## Homo sapiens TRAPPC14 – Trafficking protein particle complex subunit 14

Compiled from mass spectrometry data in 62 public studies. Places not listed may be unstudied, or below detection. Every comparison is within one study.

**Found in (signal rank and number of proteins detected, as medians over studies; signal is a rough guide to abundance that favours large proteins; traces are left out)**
CA1 region of hippocampus [rank 1900 of 5300 (1 study)]
hippocampus [rank 1900 of 5300 (1 study)]
prefrontal cortex [rank 2500 of 8500 (1 study)]
entorhinal cortex [rank 2300 of 4800 (1 study)]
temporal cortex [rank 2200 of 4300 (1 study)]
neutrophils [rank 1800 of 2900 (1 study)]
perirhinal cortex [rank 2600 of 4900 (1 study)]
substantia nigra [rank 2900 of 5200 (1 study)]
iPSC-derived macrophages [rank 4100 of 9100 (1 study)]
IMR-90 cells [rank 4000 of 8800 (1 study)]
iPSC-derived neurons [rank 4100 of 7600 (2 studies, 4000 to 4200)]
organotypic epidermis [rank 4000 of 6700 (1 study)]
PANC-1 cells [rank 4500 of 8600 (1 study)]
blood neutrophils [rank 3500 of 5000 (1 study)]
medulloblastoma [rank 4500 of 8200 (1 study)]
medulloblastoma tumor [rank 4600 of 8300 (1 study)]
OCI-Ly1 cells [rank 4600 of 7900 (1 study)]
iPSC-derived microglia [rank 4200 of 6500 (1 study)]
MCF7 cells [rank 4900 of 8600 (3 studies, 2800 to 6100)]
HEK293 cells [rank 5500 of 11000 (1 study)]
SK-MEL-2 cells [rank 4800 of 8000 (1 study)]
kidney tubular epithelial cells [rank 5100 of 9200 (1 study)]
LS180 cells [rank 5600 of 11000 (1 study)]
SK-MEL-147 cells [rank 4800 of 8000 (1 study)]
microglia [rank 4600 of 7200 (1 study)]
SH-SY5Y cells [rank 5400 of 9400 (3 studies, 5200 to 5800)]
BT-20 cells [rank 5100 of 8100 (1 study)]
HCT116 cells [rank 5900 of 11000 (1 study)]
renal proximal tubular epithelial cells [rank 5000 of 7500 (1 study)]
pancreatic neuroendocrine neoplasm [rank 4800 of 7000 (1 study)]
MM.1S cells [rank 5200 of 8300 (1 study)]
lymphoma cell lines [rank 5500 of 9100 (1 study)]
iPSC-derived neural cells [rank 5300 of 8300 (1 study)]
SEM cells [rank 5300 of 8100 (1 study)]
urothelial cells (Homo sapiens with BK polyomavirus) [rank 5100 of 7500 (1 study)]
renal proximal tubular epithelial cells (Homo sapiens with BK polyomavirus) [rank 5100 of 7500 (1 study)]
valve interstitial cells [rank 5200 of 7600 (1 study)]
urothelial cells [rank 5200 of 7500 (1 study)]
HFFF-TERT fibroblasts (Homo sapiens with Human betaherpesvirus 5) [rank 5300 of 7800 (1 study)]
MDA-MB-468 cells [rank 5700 of 8800 (2 studies, 4500 to 6900)]
induced neurons [rank 5500 of 8100 (2 studies, 4300 to 6700)]
iPSC-derived dopaminergic neurons [rank 5700 of 8800 (1 study)]
HT-1080 cells [rank 5800 of 8900 (1 study)]
TT cells [rank 5600 of 8100 (1 study)]
SK-MEL-28 cells [rank 6500 of 11000 (1 study)]
NCI-H660 cells [rank 6100 of 9500 (1 study)]
A549 cells (Homo sapiens with Influenza A virus) [rank 5900 of 8600 (1 study)]
PC-3 cells [rank 6100 of 9000 (1 study)]
1321N1 cells [rank 6900 of 11000 (1 study)]
D283 Med cells [rank 6500 of 9600 (1 study)]
Huh7 cells [rank 7000 of 11000 (1 study)]

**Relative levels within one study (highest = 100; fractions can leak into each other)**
MCF7 cells 100, HCC1419 cells 78, MDA-MB-157 cells 71, SUM149PT cells 69, down to HCC38 cells 38
SUM185PE cells 100, HCC2157 cells 52, MDA-MB-453 cells 47, MDA-MB-231 cells 43, down to HCC1599 cells 38
TALL-104 cells 100, COG-LL-394h cells 64, Kasumi-2 cells 63, MHH-CALL-4 cells 62, down to A3 cells 32

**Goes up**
cortical organoids (IDMA medium) vs undifferentiated iPSCs, in 10-week cortical organoids differentiated from human induced pluripotent stem cells vs human induced pluripotent stem cells (UCLiOO017-A-1 line): quantified only in IDMA organoid (n=3)
day 8 vs day 0 of neuronal differentiation, in H9 human embryonic stem cells differentiating into induced neurons by NGN2 induction: 1.9x (n=2)
day 10 vs day 0 of neuronal differentiation, in H9 human embryonic stem cells differentiating into induced neurons by NGN2 induction: 1.9x (n=2)
day 12 vs day 0 of neuronal differentiation, in H9 human embryonic stem cells differentiating into induced neurons by NGN2 induction: 1.8x (n=2)
day 3 of neuronal differentiation vs undifferentiated iPSCs, in human KOLF2.1J iPSCs differentiated into neurons in culture: 2.1x (n=5)
day 7 of neuronal differentiation vs undifferentiated iPSCs, in human KOLF2.1J iPSCs differentiated into neurons in culture: 3.3x (n=5)
day 10 of neuronal differentiation vs undifferentiated iPSCs, in human KOLF2.1J iPSCs differentiated into neurons in culture: 5.5x (n=5)
day 14 of neuronal differentiation vs undifferentiated iPSCs, in human KOLF2.1J iPSCs differentiated into neurons in culture: 5.4x (n=5); this study has 2 more such comparisons
day 9 of differentiation vs day 0 iPSCs, in human Ff-I01 iPSCs differentiated into hepatocyte-like cells in 2D culture: 2.3x (n=3)
erdafitinib-resistant vs parental, in human JMSU1 bladder cancer cells: 1.6x (n=3)
10 µM TBBPS vs DMSO (4 days), in in vitro differentiated human SGBS adipocytes: 1.5x (n=4)
10 µM TBBPS vs DMSO (8 days), in in vitro differentiated human SGBS adipocytes: 1.7x (n=4)
FT671 vs DMSO, undifferentiated, in human SH-SY5Y neuroblastoma cells: 1.9x (n=3)

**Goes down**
EBV infection (4 days) vs uninfected, in primary B cells isolated from human peripheral blood and cultured: 1.8x (n=3)
EBV infection (7 days) vs uninfected, in primary B cells isolated from human peripheral blood and cultured: 1.9x (n=3)
EBV infection (14 days) vs uninfected, in primary B cells isolated from human peripheral blood and cultured: 2x (n=3)
MARCHF6 knockout vs non-targeting control, in human HEK293T cells: 1.4x (n=3)
Torin2 (24 h) vs DMSO, in human HMC3 microglial cells: 2.1x (n=3)
ATP6V1E1 knockdown vs non-targeting control, in lysosomes isolated by Lyso-IP from human K562 CRISPRi cells (total lysosomal extract): 1.4x (n=3)
KSFM vs MEM culture medium in RWPE-1 cells, in human RWPE-1 benign prostate epithelial cells: 2.6x (n=3)

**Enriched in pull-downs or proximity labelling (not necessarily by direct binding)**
anti-PP1 pull-down vs control IgG, mock-infected, 4 h, in co-immunoprecipitates from human foreskin fibroblasts (HFF): quantified only in PP1 mock 4 h (n=3)
anti-PP1 pull-down vs control IgG, mock-infected, 96 h, in co-immunoprecipitates from human foreskin fibroblasts (HFF): quantified only in PP1 mock 96 h (n=3)

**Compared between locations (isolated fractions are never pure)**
nucleus vs cytosol, resting cells, in Homo sapiens CD4+ T cells: 2x lower (n=3)

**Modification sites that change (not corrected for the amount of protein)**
S495 phosphorylation (Q8WVR3): MRTX1257 (24 h) vs DMSO, in human NCI-H358 lung cancer cells: 1.3x higher (n=4)
S495 phosphorylation (Q8WVR3): LB-100 (4 µM, 12 h) vs untreated, in human SW-480 colorectal adenocarcinoma cells: 2.1x lower (n=4)
S515 phosphorylation (Q8WVR3): DYRK1B-SFB overexpression (doxycycline, 36 h) vs DYRK1B control line, in human RPE1 epithelial cells: 8.3x higher (n=2)
S517 phosphorylation (Q8WVR3): 2 µM rosiglitazone vs solvent control, in differentiated human SGBS adipocytes at day 12: 2.5x higher (n=4)
S519 phosphorylation (Q8WVR3): 2 µM rosiglitazone vs solvent control, in differentiated human SGBS adipocytes at day 12: 1.8x higher (n=4)
S546 phosphorylation (Q8WVR3): 10% serum (10 min) vs untreated, in human BT-474 cells: 1.8x higher (n=4)
T541 phosphorylation (Q8WVR3): 10% serum (10 min) vs untreated, in human BT-474 cells: 2x lower (n=4)
T541 phosphorylation (Q8WVR3): 10% serum (10 min) vs untreated, in human ML-1 cells: 2.8x lower (n=4)